Title: Mus musculus Prss54 (Inactive serine protease 54) [Q7M756]

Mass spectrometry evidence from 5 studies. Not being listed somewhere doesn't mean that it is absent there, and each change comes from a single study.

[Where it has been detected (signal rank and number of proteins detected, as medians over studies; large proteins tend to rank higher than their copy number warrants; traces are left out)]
- sperm [rank 520 of 4200 (3 studies, 470 to 1500)]
- testis [rank 5000 of 8400 (1 study)]

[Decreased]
- sperm from the cauda epididymis of 8-week-old male mice; Tmem232 knockout vs wild type: 3.5x (n=3)